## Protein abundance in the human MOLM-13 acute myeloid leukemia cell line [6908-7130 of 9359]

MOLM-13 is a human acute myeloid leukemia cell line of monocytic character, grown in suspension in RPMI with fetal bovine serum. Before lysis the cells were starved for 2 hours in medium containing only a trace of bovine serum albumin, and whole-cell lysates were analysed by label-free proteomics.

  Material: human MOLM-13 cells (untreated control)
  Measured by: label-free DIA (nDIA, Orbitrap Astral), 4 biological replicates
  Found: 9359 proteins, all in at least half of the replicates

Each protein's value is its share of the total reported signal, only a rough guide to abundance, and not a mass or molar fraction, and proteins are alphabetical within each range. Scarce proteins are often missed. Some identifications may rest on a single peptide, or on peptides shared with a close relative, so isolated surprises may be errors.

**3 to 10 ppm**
gene,protein
ABHD17A,Alpha/beta hydrolase domain-containing protein 17A
ACD,Adrenocortical dysplasia protein homolog
ACTMAP,Actin maturation protease
ADAP2,Arf-GAP with dual PH domain-containing protein 2
ADCY3,Adenylate cyclase type 3
ALKBH3,Alpha-ketoglutarate-dependent dioxygenase alkB homolog 3
ANKH,Mineralization regulator ANKH
ANKRD22,Ankyrin repeat domain-containing protein 22
ANKRD54,Ankyrin repeat domain-containing protein 54
AP3S2,AP-3 complex subunit sigma-2
APH1A,Gamma-secretase subunit APH-1A
ASB3,Ankyrin repeat and SOCS box protein 3
ASTN2,Astrotactin-2
AURKC,Aurora kinase C
AXL,Tyrosine-protein kinase receptor UFO
B3GNT2,"N-acetyllactosaminide beta-1,3-N-acetylglucosaminyltransferase 2"
B4GALT5,"Beta-1,4-galactosyltransferase 5"
BIN2,Bridging integrator 2
BPHL,Serine hydrolase BPHL
C6orf89,Bombesin receptor-activated protein C6orf89
C7orf25,UPF0415 protein C7orf25
C9orf40,Uncharacterized protein C9orf40
C9orf72,Guanine nucleotide exchange factor C9orf72
CA13,Carbonic anhydrase 13
CASC3,Protein CASC3
CASP9,Caspase-9
CCL5,C-C motif chemokine 5
CD55,Complement decay-accelerating factor
CDCA3,Cell division cycle-associated protein 3
CDK19,Cyclin-dependent kinase 19
CERS5,Ceramide synthase 5
CHD9,Chromodomain-helicase-DNA-binding protein 9
CHST11,Carbohydrate sulfotransferase 11
CLCN3,H(+)/Cl(-) exchange transporter 3
COX18,"Cytochrome c oxidase assembly protein COX18, mitochondrial"
CUL9,Cullin-9
D2HGDH,"D-2-hydroxyglutarate dehydrogenase, mitochondrial"
DCAF6,DDB1- and CUL4-associated factor 6
DCUN1D3,DCN1-like protein 3
DDHD1,Phospholipase DDHD1
DENND4C,DENN domain-containing protein 4C
DERL2,Derlin-2
DLC1,Rho GTPase-activating protein 7
DNAH1,Dynein axonemal heavy chain 1
DNAJB14,DnaJ homolog subfamily B member 14
DNMT3B,DNA (cytosine-5)-methyltransferase 3B
DOCK1,Dedicator of cytokinesis protein 1
DOK3,Docking protein 3
DOLPP1,Dolichyldiphosphatase 1
DXO,Decapping and exoribonuclease protein
ECT2,Protein ECT2
EPC2,Enhancer of polycomb homolog 2
EPHB4,Ephrin type-B receptor 4
EXO1,Exonuclease 1
FAM114A1,Protein NOXP20
FANCA,Fanconi anemia group A protein
FCHO1,F-BAR domain only protein 1
FCMR,Immunoglobulin mu Fc receptor
FKBPL,FK506-binding protein-like
FOXP4,Forkhead box protein P4
FRA10AC1,Protein FRA10AC1
FRMD4A,FERM domain-containing protein 4A
FRRS1,Ferric-chelate reductase 1
GABPB2,GA-binding protein subunit beta-2
GALNT10,Polypeptide N-acetylgalactosaminyltransferase 10
GCNT1,"Beta-1,3-galactosyl-O-glycosyl-glycoprotein beta-1,6-N-acetylglucosaminyltransferase"
GDE1,Glycerophosphodiester phosphodiesterase 1
GDPD1,Lysophospholipase D GDPD1
GFER,FAD-linked sulfhydryl oxidase ALR
GFOD1,Glucose-fructose oxidoreductase domain-containing protein 1
GNPTG,N-acetylglucosamine-1-phosphotransferase subunit gamma
GPBP1L1,Vasculin-like protein 1
GPR180,Integral membrane protein GPR180
GPSM2,G-protein-signaling modulator 2
GTF3C6,General transcription factor 3C polypeptide 6
HEATR5A,HEAT repeat-containing protein 5A
HERPUD1,Homocysteine-responsive endoplasmic reticulum-resident ubiquitin-like domain member 1 protein
HJURP,Holliday junction recognition protein
HPSE,Heparanase
HSP90AB4P,Putative heat shock protein HSP 90-beta 4
ICE2,Little elongation complex subunit 2
IFT140,Intraflagellar transport protein 140 homolog
IFT56,Intraflagellar transport protein 56
IL3RA,Interleukin-3 receptor subunit alpha
IL4I1,L-amino-acid oxidase
INTS6L,Integrator complex subunit 6-like
IQCB1,IQ calmodulin-binding motif-containing protein 1
IQSEC1,IQ motif and SEC7 domain-containing protein 1
KAT14,Cysteine-rich protein 2-binding protein
KAT6A,Histone acetyltransferase KAT6A
KCNN4,Intermediate conductance calcium-activated potassium channel protein 4
KCTD18,BTB/POZ domain-containing protein KCTD18
KMT5C,Histone-lysine N-methyltransferase KMT5C
LARP6,La-related protein 6
LIMK2,LIM domain kinase 2
LLGL2,LLGL scribble cell polarity complex component 2
LRMDA,Leucine-rich melanocyte differentiation-associated protein
LTC4S,Leukotriene C4 synthase
LY6E,Lymphocyte antigen 6E
MALSU1,Mitochondrial assembly of ribosomal large subunit protein 1
MAP4K3,Mitogen-activated protein kinase kinase kinase kinase 3
MAPK7,Mitogen-activated protein kinase 7
MAPKAPK5,MAP kinase-activated protein kinase 5
MBIP,MAP3K12-binding inhibitory protein 1
MEIS1,Homeobox protein Meis1
MELTF,Melanotransferrin
MFSD12,Major facilitator superfamily domain-containing protein 12
MIF4GD,MIF4G domain-containing protein
MINDY3,Ubiquitin carboxyl-terminal hydrolase MINDY-3
MLLT3,Protein AF-9
MPRIP,Myosin phosphatase Rho-interacting protein
MT-ND6,NADH-ubiquinone oxidoreductase chain 6
MT1G,Metallothionein-1G
MTARC2,Mitochondrial amidoxime reducing component 2
MTERF1,"Transcription termination factor 1, mitochondrial"
MTMR3,"Phosphatidylinositol-3,5-bisphosphate 3-phosphatase MTMR3"
MUS81,Structure-specific endonuclease subunit MUS81
NAA38,"N-alpha-acetyltransferase 38, NatC auxiliary subunit"
NACC2,Nucleus accumbens-associated protein 2
NFX1,Transcriptional repressor NF-X1
NGRN,Neugrin
NOPCHAP1,NOP protein chaperone 1
NRGN,Neurogranin
NSUN3,"tRNA (cytosine(34)-C(5))-methyltransferase, mitochondrial"
NUDT12,NAD-capped RNA hydrolase NUDT12
ORMDL2,ORM1-like protein 2
OTUD7B,OTU domain-containing protein 7B
P2RX4,P2X purinoceptor 4
PCMTD2,Protein-L-isoaspartate O-methyltransferase domain-containing protein 2
PEX13,Peroxisomal membrane protein PEX13
PGGHG,Protein-glucosylgalactosylhydroxylysine glucosidase
PIK3R5,Phosphoinositide 3-kinase regulatory subunit 5
PLAUR,Urokinase plasminogen activator surface receptor
POMT1,Protein O-mannosyl-transferase 1
PPP1R37,Protein phosphatase 1 regulatory subunit 37
PRKRIP1,PRKR-interacting protein 1
PTPN3,Tyrosine-protein phosphatase non-receptor type 3
PXDNL,Probable oxidoreductase PXDNL
QSER1,Glutamine and serine-rich protein 1
RAB31,Ras-related protein Rab-31
RAC3,Ras-related C3 botulinum toxin substrate 3
RASAL2,Ras GTPase-activating protein nGAP
RBM18,Probable RNA-binding protein 18
RFX7,DNA-binding protein RFX7
RGS18,Regulator of G-protein signaling 18
RHOF,Rho-related GTP-binding protein RhoF
RILP,Rab-interacting lysosomal protein
RNF167,E3 ubiquitin-protein ligase RNF167
RNPC3,RNA-binding region-containing protein 3
ROGDI,Protein rogdi homolog
RSPH10B2/RSPH10B,Radial spoke head 10 homolog B2
RSPRY1,RING finger and SPRY domain-containing protein 1
RTN2,Reticulon-2
RUNDC1,RUN domain-containing protein 1
RWDD2B,RWD domain-containing protein 2B
SAP30L,Histone deacetylase complex subunit SAP30L
SERGEF,Secretion-regulating guanine nucleotide exchange factor
SESN1,Sestrin-1
SESN2,Sestrin-2
SGO1,Shugoshin 1
SKA2,Spindle and kinetochore-associated protein 2
SLC11A2,Natural resistance-associated macrophage protein 2
SLC17A5,Sialin
SLC25A36,Solute carrier family 25 member 36
SLC5A3,Sodium/myo-inositol cotransporter
SLC66A2,Solute carrier family 66 member 2
SLC8B1,Mitochondrial sodium/calcium exchanger protein
SLC9A6,Sodium/hydrogen exchanger 6
SLC9A7,Sodium/hydrogen exchanger 7
SMAD3,Mothers against decapentaplegic homolog 3
SMUG1,Single-strand selective monofunctional uracil DNA glycosylase
SMYD4,Protein-lysine N-methyltransferase SMYD4
SNAP47,Synaptosomal-associated protein 47
SOCS2,Suppressor of cytokine signaling 2
ST7L,Suppressor of tumorigenicity 7 protein-like
ST8SIA4,"CMP-N-acetylneuraminate-poly-alpha-2,8-sialyltransferase"
STARD3,StAR-related lipid transfer protein 3
STK32C,Serine/threonine-protein kinase 32C
SUFU,Suppressor of fused homolog
TAF1A,TATA box-binding protein-associated factor RNA polymerase I subunit A
TBC1D31,TBC1 domain family member 31
TDG,G/T mismatch-specific thymine DNA glycosylase
TEX261,Protein TEX261
TIFA,TRAF-interacting protein with FHA domain-containing protein A
TM7SF2,Delta(14)-sterol reductase TM7SF2
TMEM131L,Transmembrane protein 131-like
TMEM147,BOS complex subunit TMEM147
TMEM242,Transmembrane protein 242
TMEM254,Transmembrane protein 254
TNFSF13,Tumor necrosis factor ligand superfamily member 13
TNRC6C,Trinucleotide repeat-containing gene 6C protein
TPGS1,Tubulin polyglutamylase complex subunit 1
TRAF3IP1,TRAF3-interacting protein 1
TRIM41,E3 ubiquitin-protein ligase TRIM41
TRIM9,E3 ubiquitin-protein ligase TRIM9
TRPM7,Transient receptor potential cation channel subfamily M member 7
TTC28,Tetratricopeptide repeat protein 28
TTC33,Tetratricopeptide repeat protein 33
TTC41P,Putative tetratricopeptide repeat protein 41
TTPAL,Alpha-tocopherol transfer protein-like
TXNDC11,Thioredoxin domain-containing protein 11
TYSND1,Peroxisomal leader peptide-processing protease
UBE2J2,Ubiquitin-conjugating enzyme E2 J2
UBE3B,Ubiquitin-protein ligase E3B
UBE3D,E3 ubiquitin-protein ligase E3D
UCK1,Uridine-cytidine kinase 1
VGLL4,Transcription cofactor vestigial-like protein 4
VSIR,V-type immunoglobulin domain-containing suppressor of T-cell activation
WDFY2,WD repeat and FYVE domain-containing protein 2
WDR54,WD repeat-containing protein 54
WT1,Wilms tumor protein
WWOX,WW domain-containing oxidoreductase
XPA,DNA repair protein complementing XP-A cells
ZC3H12D,Probable ribonuclease ZC3H12D
ZDHHC2,Palmitoyltransferase ZDHHC2
ZDHHC6,Palmitoyltransferase ZDHHC6
ZFP36L1,mRNA decay activator protein ZFP36L1
ZMIZ1,Zinc finger MIZ domain-containing protein 1
ZNF143,Zinc finger protein 143
ZNF267,Zinc finger protein 267
ZNF428,Zinc finger protein 428
ZNF740,Zinc finger protein 740
ZNF92,Zinc finger protein 92